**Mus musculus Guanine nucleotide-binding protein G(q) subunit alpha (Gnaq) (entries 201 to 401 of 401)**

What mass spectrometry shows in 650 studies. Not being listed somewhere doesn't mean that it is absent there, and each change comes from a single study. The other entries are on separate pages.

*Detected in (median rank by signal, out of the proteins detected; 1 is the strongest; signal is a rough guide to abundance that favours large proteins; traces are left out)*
* LM3 cells: rank 2500 of 5800 (1 study)
* tibialis anterior muscle: rank 1800 of 3000 (1 study)
* heart: rank 2200 of 4500 (19 studies, middle half 1800 to 2600)
* MPC3 cells: rank 1700 of 2500 (1 study)
* bone marrow inflammatory monocytes: rank 2800 of 6700 (1 study)
* liver: rank 2600 of 5700 (48 studies, middle half 2100 to 3200)
* anterior presomitic mesoderm: rank 3000 of 7500 (1 study)
* somites: rank 3000 of 7500 (1 study)
* posterior presomitic mesoderm: rank 3000 of 7400 (1 study)
* skeletal muscle: rank 2200 of 3800 (7 studies, 850 to 3300)
* small cell lung cancer cells: rank 2700 of 5700 (1 study)
* alveolar type 2 cells: rank 2200 of 3700 (1 study)
* left ventricle: rank 2500 of 4900 (4 studies, 1900 to 2800)
* Neuro-2a cells: rank 3100 of 7200 (2 studies, 2800 to 3400)
* CLU177 cells: rank 2400 of 4100 (1 study)
* AML cells: rank 2800 of 5600 (1 study)
* primary myoblasts: rank 2700 of 5000 (2 studies, 2200 to 3200)
* C2C12 cells: rank 2900 of 6100 (2 studies, 2700 to 3200)
* GT1-7 cells: rank 2400 of 3700 (1 study)
* NCU10K cells: rank 2400 of 3600 (1 study)
* MutuDC cells: rank 3200 of 6400 (1 study)
* NSC-34 cells: rank 3100 of 6300 (1 study)
* preMegE bone marrow progenitors: rank 2600 of 4200 (1 study)
* Y1 cells: rank 2300 of 3400 (1 study)
* calvaria: rank 2700 of 4600 (1 study)
* pancreatic cancer cells: rank 3400 of 7100 (1 study)
* spermatogonia: rank 3500 of 7300 (1 study)
* cytotoxic T cells: rank 3300 of 6600 (1 study)
* blood progenitor cells: rank 3700 of 8300 (1 study)
* colon (Mus musculus with Citrobacter rodentium): rank 2900 of 4700 (1 study)
* right ventricle: rank 2900 of 4900 (3 studies, 1700 to 3000)
* midbrain: rank 3000 of 5100 (1 study)
* reprogrammed hepatocytes: rank 2700 of 3800 (1 study)
* bone marrow monocytes: rank 2800 of 4200 (1 study)
* Paneth cells: rank 3000 of 4600 (1 study)
* N9 microglia: rank 3500 of 6300 (1 study)
* intestinal organoids: rank 3000 of 4600 (3 studies, 1800 to 3100)
* hematopoietic progenitor cells: rank 3600 of 6600 (1 study)
* mast cells: rank 3600 of 6600 (1 study)
* Hoxb8 progenitor cells: rank 3100 of 4800 (1 study)
* B16 cells: rank 3400 of 5600 (1 study)
* Paneth cells (Mus musculus with Salmonella enterica): rank 3100 of 4600 (1 study)
* B cells: rank 4000 of 7500 (1 study)
* ML-1 cells: rank 3900 of 7000 (1 study)
* BMA3.1A7 cells: rank 3500 of 5500 (1 study)
* embryonic stem cells: rank 4000 of 7200 (6 studies, 2000 to 4800)
* spinal cord stem cell cultures: rank 3300 of 4900 (1 study)
* head: rank 3800 of 5800 (1 study)
* pancreatic epithelial cells: rank 3600 of 5400 (1 study)
* B16-F10 cells: rank 4400 of 7400 (1 study)
* skin fibroblasts: rank 3700 of 5400 (1 study)
* spermatocytes: rank 4300 of 7000 (1 study)
* cancer-associated fibroblasts: rank 3800 of 5500 (1 study)
* forearm bone: rank 4100 of 6400 (1 study)
* CD8+ T cells: rank 4700 of 7700 (3 studies, 2000 to 5000)

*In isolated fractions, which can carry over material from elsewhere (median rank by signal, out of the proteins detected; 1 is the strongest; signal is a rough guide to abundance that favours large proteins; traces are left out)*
* cortical neuron neurites, neurites: rank 150 of 4500 (1 study)
* brain, myelin: rank 85 of 1000 (3 studies, 57 to 160)
* brain and spinal cord, myelin: rank 180 of 4400 (1 study)
* bone marrow-derived macrophages, phagosomes: rank 130 of 2100 (1 study)
* sciatic nerve, myelin: rank 97 of 1000 (1 study)
* striatum, extracellular vesicles: rank 87 of 790 (1 study)
* brain, membranes: rank 210 of 3900 (3 studies, 170 to 490)
* cerebellum, synaptic membranes: rank 190 of 3000 (1 study)
* striatum, synaptosomes: rank 330 of 7800 (1 study)
* hippocampus, synaptosomes: rank 240 of 3900 (6 studies, 96 to 480)
* cortical neuron soma, soma: rank 320 of 5800 (1 study)
* lung, extracellular vesicles: rank 220 of 2600 (1 study)
* retina, membranes: rank 270 of 4200 (1 study)
* small intestinal epithelial cells, membranes: rank 350 of 6400 (1 study)
* brain, extracellular vesicles: rank 180 of 1700 (4 studies, 160 to 250)
* hippocampus, synaptic membranes: rank 250 of 2900 (1 study)
* cortical neurons, axons: rank 160 of 1100 (1 study)
* hippocampus, FACS-sorted mossy fiber synaptosomes: rank 230 of 2400 (1 study)
* adipocytes, extracellular vesicles: rank 200 of 1800 (1 study)
* brain microvessels, microvascular fragments: rank 450 of 9100 (1 study)
* striatum synaptosomes, synaptosomes: rank 240 of 2500 (1 study)
* frontal cortex, synaptosomes: rank 270 of 3000 (1 study)
* prefrontal cortex, synaptic membranes: rank 300 of 3100 (1 study)
* B16-F10 cells, extracellular vesicles: rank 220 of 1400 (2 studies, 190 to 260)
* cerebral cortex, synaptoneurosomes: rank 430 of 5500 (2 studies, 310 to 560)
* cerebral cortex, synaptosomes: rank 480 of 6400 (2 studies, 410 to 540)
* brain, synaptosomes: rank 260 of 1800 (1 study)
* blood plasma, extracellular vesicles: rank 160 of 670 (1 study)
* cerebellar neurons, axons: rank 200 of 1100 (1 study)
* B16-F1 cells, extracellular vesicles: rank 230 of 1500 (1 study)
* hippocampus, P2 membrane fraction: rank 330 of 2900 (1 study)
* inferior colliculus, synaptosome-enriched P2 fraction: rank 420 of 4700 (1 study)
* TKE2 cells, extracellular vesicles: rank 220 of 1200 (1 study)
* brain, mitochondria: rank 330 of 2400 (3 studies, 310 to 490)
* B16-F1R2 cells, extracellular vesicles: rank 270 of 1500 (1 study)
* dermal microvascular endothelial cells, extracellular vesicles: rank 400 of 3300 (1 study)
* synaptosomes: rank 360 of 2300 (2 studies, 360 to 370)
* splenic dendritic cells, plasma membrane: rank 280 of 1400 (1 study)
* cortical neurons, membranes: rank 340 of 1900 (1 study)
* cerebral cortex, synaptic membranes: rank 280 of 1100 (1 study)
* spinal cord, insoluble fraction: rank 520 of 3800 (1 study)
* gonadal white adipocytes, culture medium: rank 710 of 6900 (1 study)
* brain, synaptoneurosomes: rank 560 of 4300 (1 study)
* forebrain, integral membranes: rank 420 of 1900 (1 study)
* striatum, synaptic membranes: rank 490 of 2700 (2 studies, 300 to 680)
* bone marrow, membranes: rank 920 of 8500 (1 study)
* brain, synaptic vesicles: rank 560 of 3100 (1 study)
* hippocampus, cytosol: rank 890 of 7800 (1 study)
* E0771 LM2 cells, plasma membrane: rank 600 of 3300 (1 study)
* cerebral cortex, cytosol: rank 990 of 8200 (1 study)
* lung, integral membranes: rank 520 of 2200 (1 study)
* hippocampus, autophagic vesicles: rank 480 of 1800 (1 study)
* neocortex, 80S ribosomes: rank 540 of 2200 (1 study)
* neocortex, polysomes: rank 510 of 2000 (1 study)
* urinary bladder, integral membranes: rank 530 of 1800 (1 study)
* heart, membranes: rank 900 of 4900 (1 study)
* MH-S cells, extracellular vesicles: rank 890 of 4300 (1 study)
* embryonic fibroblasts, membranes: rank 830 of 3700 (1 study)
* hepatic stellate cells, membranes: rank 860 of 3900 (1 study)
* brain endothelial cells, extracellular vesicles: rank 1000 of 4900 (1 study)
* mesothelial cells, membranes: rank 1300 of 6000 (1 study)
* T-cell blasts, exosomes: rank 1000 of 3500 (1 study)
* lung, nuclear extract: rank 1500 of 7400 (1 study)

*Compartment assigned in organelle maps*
* plasma membrane: cortical neurons, E14TG2a cells

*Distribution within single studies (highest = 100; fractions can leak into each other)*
* cerebellum 100, skeletal muscle 95, telencephalon 81, spleen 55, down to liver 36
* brain 100, kidney 33, liver 16
* lung 100, kidney 22, spleen 2
* cultured microglia 100, microglia 30, BV-2 cells 25
* brain 100, kidney 43, liver 42
* brain 100, lung 78, gonadal adipose tissue 53, subcutaneous white adipose tissue 43, down to liver 7
* sciatic nerve 100, dorsal spinal cord 76, dorsal root ganglion 49, paw skin 17

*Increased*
* primary B cells from mouse lymph nodes, activated in culture | LPS + IL-4 stimulation vs naive | 4.8-fold (n=3)
* CD19+ B cells sorted from lymph nodes of adult C57BL/6 mice | LPS and IL-4 (24 h) vs naive | 1.8-fold (n=3)
* B cells purified from lymph nodes of adult C57BL/6 mice | anti-CD40 + IL-4 (40 h) vs naive | 1.9-fold (n=3)
* primary CD4+ T cells from mice transduced with a Foxk1 vector vs primary CD4+ T cells from mice transduced with an empty vector | FOXK1 overexpression vs empty vector, both activated with CD3/CD28 for 24 h | 1.7-fold (n=4)
* primary CD4+ T cells from mice transduced with a Foxk1 vector vs primary CD4+ T cells from mice transduced with an empty vector | FOXK1 overexpression vs empty vector, both activated with CD3/CD28 for 48 h | 1.8-fold (n=4)
* primary CD4+ T cells from mice transduced with an empty vector | CD3/CD28 activation for 24 h vs non-stimulated, empty vector | 1.6-fold (n=4)
* primary CD4+ T cells from mice transduced with an empty vector | CD3/CD28 activation for 48 h vs non-stimulated, empty vector | 1.8-fold (n=4)
* CD8+ T cells from wild-type mice | CD3/CD28 stimulation for 48 h vs not stimulated, Foxk1 knockout | 2.3-fold (n=4)
* mouse embryonic fibroblasts and early iPSC colonies during reprogramming with Yamanaka factors | CYLD-deficient vs wild-type, day 3 of reprogramming | 1.6-fold (n=3)
* mouse embryonic stem cell-derived gastruloids | 120 h vs 0 h | 1.6-fold (n=3)
* neutrophils differentiated from mouse Hoxb8 cells for 4 days vs mouse Hoxb8 cell-derived progenitors, before differentiation | day 4 neutrophils vs day 0 progenitors, control cells | 2.5-fold (n=3)
* Lin-negative leukemia stem cells sorted from spleens of leukemic mice | Slc6a6 (TauT) knockout vs wild type | 7.4-fold (n=5)
* peptidisc membrane protein library from liver of mice | high-fat diet with ethanol in drinking water vs untreated | 3.7-fold (n=3)
* MutuDC dendritic cell line from mouse | bafilomycin A1 vs mock | 1.7-fold (n=3)
* neocortex lysate of CD-1 mice | E15.5 vs E14 | 2.5-fold (n=3)
* polysome fraction from neocortex of CD-1 mice | E17 vs E15.5 | 1.5-fold (n=3)
* mouse NIH-3T3 fibroblasts | valinomycin vs vehicle | 2.9-fold (n=3)
* oocytes isolated from mouse ovaries | postnatal day 10 vs day 5 | 1.8-fold (n=6)
* testis of 11-month-old male mice | human aromatase overexpression (AROM+) vs wild type | 2-fold (n=3)
* testes of adult mice | Mov10l1 conditional knockout vs littermate control | 2.2-fold (n=5)

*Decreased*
* adipocyte-derived extracellular vesicles from epididymal white adipose tissue of male C57BL/6J mice, isolated by ultracentrifugation | obese vs lean mice, ultracentrifugation-isolated AdEVs | 1.6-fold (n=4)
* adipocyte-derived extracellular vesicles from epididymal white adipose tissue of male C57BL/6J mice, isolated by size-exclusion chromatography | obese vs lean mice, SEC-isolated AdEVs | 2-fold (n=4)
* crude mitochondrial fraction from brown adipose tissue of adult mice | cold (6 °C) for 3 days vs thermoneutrality (30 °C) | quantified only in thermoneutral (n=3)
* crude mitochondrial fraction from brown adipose tissue of adult mice | cold (6 °C) for 7 days vs thermoneutrality (30 °C) | quantified only in thermoneutral (n=3)
* mouse embryonic fibroblasts and early iPSC colonies during reprogramming with Yamanaka factors | day 3 vs day 0 of reprogramming, wild-type | 1.9-fold (n=3)
* mouse embryonic fibroblasts and early iPSC colonies during reprogramming with Yamanaka factors | day 3 vs day 0 of reprogramming, CYLD-deficient | 1.7-fold (n=3)
* epididymal visceral white adipose tissue of mice | 8 weeks high-fat diet vs 8 weeks regular chow | 1.8-fold (n=5)
* epididymal visceral white adipose tissue of mice | 4 weeks high-fat diet then 4 weeks chow vs 8 weeks regular chow | 2.4-fold (n=5)
* medium conditioned for 24 h by gonadal white adipose tissue adipocytes from high-fat-diet-fed mice | medium from Atg7 knockout adipocytes vs medium from wild type adipocytes, both on high-fat diet | 2.1-fold (n=4)
* immortalized bone-marrow-derived macrophages from mice | Pam3CSK4 priming then transfected Kdo2-lipid A vs untreated | 1.6-fold (n=3)
* livers of adult female mice after 24 h fasting | hepatocyte Tsc1 knockout with RagA GTP vs wild type | 1.4-fold (n=4)
* liver of mice | long-acting glucagon analogue vs vehicle, chow diet | quantified only in chow vehicle (n=4)
* lung tissue of mice | bleomycin-induced fibrosis at day 28 vs healthy day 0 | 1.7-fold (n=4)
* lung tissue of mice | bleomycin vs saline, in Vcan heterozygous mice | 1.6-fold (n=3)
* cultured primary mouse mast cells | IL-4 vs untreated | 1.7-fold (n=4)
* cultured primary mouse mast cells | IgE and IL-4 vs untreated | 1.6-fold (n=4)
* cultured primary mouse mast cells | IL-4 and IL-33 vs untreated | 1.6-fold (n=4)
* cultured primary mouse mast cells | IgE, IL-4 and IL-33 vs untreated | 1.5-fold (n=4)
* oocyte-like cells (mini-oocytes) induced in culture from mouse embryonic stem cells vs fully grown oocytes collected from ovaries of mice | 4F mini-oocytes (day 21) vs in vivo fully grown oocytes | 1.9-fold (n=3)
* mouse NIH-3T3 fibroblasts | valinomycin with oleic acid vs valinomycin alone | quantified only in Valinomycin (n=3)
* primary hepatocytes isolated from liver of adult male C57BL/6NTac mice and 2D-cultured vs liver of adult male C57BL/6NTac mice | 24 h 2D culture of primary hepatocytes vs whole liver | 1.6-fold (n=8)
* superior mesenteric artery of 14-week-old mice | smooth muscle-specific LRP1 knockout vs wild type | 2.2-fold (n=4)
* visceral white adipose tissue of adult male C57BL/6 mice | high-fat diet vs control diet | 1.7-fold (n=6)

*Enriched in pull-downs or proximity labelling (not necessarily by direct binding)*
* streptavidin pull-downs of V5-FZD4-BioID from mouse bEnd.3 brain endothelial cells vs streptavidin pull-downs of GFP-BioID from mouse bEnd.3 brain endothelial cells | FZD4-BioID pull-down vs GFP-BioID pull-down | 3.6-fold (n=2)
* cerebral cortex of E18.5 mouse embryos | anti-Menin pull-down vs control IgG pull-down | quantified only in Menin IP (n=2)
* streptavidin pull-downs of biotin-tetrazine clicked proteins from mouse DC2.4 dendritic cells | 10 µM sterculic acid vs vehicle, no LPS | 2.2-fold (n=3)
* streptavidin pull-downs of biotin-tetrazine clicked proteins from mouse DC2.4 dendritic cells | 10 µM sterculic acid vs vehicle, both after 100 ng/mL LPS for 24 h | 2-fold (n=3)
* acyl-biotin exchange pull-downs from immortalized mouse bone marrow-derived macrophages | hydroxylamine-treated vs no-hydroxylamine control, untreated cells | 31-fold (n=3)
* acyl-biotin exchange pull-downs from immortalized mouse bone marrow-derived macrophages | hydroxylamine-treated vs no-hydroxylamine control, LPS-stimulated cells | 36-fold (n=3)
* streptavidin pull-downs from medial forebrain bundle of adult mice with APEX2 expressed in dopaminergic neurons | APEX2 labeling vs APEX2-negative control | 5.6-fold (n=4)
* streptavidin pull-downs from ventral midbrain of adult mice with APEX2 expressed in dopaminergic neurons | APEX2 labeling vs APEX2-negative control | 14-fold (n=4)

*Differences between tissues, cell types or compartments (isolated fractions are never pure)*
* Mus musculus | brain capillary fraction vs whole brain lysate | 3.8-fold lower (n=4)
* Mus musculus | isolated brain endothelial cells vs full brain tissue | 2.5-fold lower (n=4)
* Mus musculus | GFP-positive interneurons vs GFP-negative cells, both sham | 2.9-fold lower (n=6)
* Mus musculus | cTECs vs mTECs | 1.7-fold higher (n=3)
* Mus musculus | dorsal spinal cord vs dorsal root ganglia | 1.6-fold higher (n=6)
* Mus musculus | heart vs skeletal muscle | 2.4-fold lower (n=4)
* Mus musculus | kidney vs brain | 3-fold lower (n=2)
* Mus musculus | kidney vs brain | 2.4-fold lower (n=2)
* Mus musculus nuclear extract | kidney vs liver, ZT4 | 2-fold higher (n=3)
* Mus musculus nuclear extract | kidney vs liver, ZT7 | 1.8-fold higher (n=3)
* Mus musculus nuclear extract | kidney vs liver, ZT10 | 4.8-fold higher (n=3)
* Mus musculus | liver vs brain | 6.3-fold lower (n=2)
* Mus musculus | liver vs brain | 2.4-fold lower (n=2)
* Mus musculus | lung vs kidney | 3.8-fold higher (n=3)
* Mus musculus nuclear extract | lung vs liver, ZT7 | 12-fold higher (n=3)
* Mus musculus nuclear extract | lung vs liver, ZT10 | 10-fold higher (n=3)
* Mus musculus | preCFU-E vs preMegE, both wild type | 3.1-fold lower (n=3)
* Mus musculus | outer nuclear layer vs photoreceptor segments, in control mice | 1.7-fold higher (n=6)
* Mus musculus T-cell blasts | TIS vs parental cell lysate | 47-fold higher (n=3)
* Mus musculus T-cell blasts | exosomes vs parental cell lysate | 28-fold higher (n=3)
* Mus musculus T-cell blasts | TIS vs parental cell lysate | 80-fold higher (n=3)
* Mus musculus T-cell blasts | exosomes vs parental cell lysate | 66-fold higher (n=3)
* soleus muscle of mice, dissected into parts | tendon vs muscle-tendon junction | 5.4-fold higher (n=4)

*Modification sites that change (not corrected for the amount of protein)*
* Y356 phosphotyrosine (P21279): mouse NMuMG mammary epithelial cells stably expressing the indicated construct | Fgfr2 lacking exon 18 vs full-length Fgfr2 | 4.6-fold higher (n=3)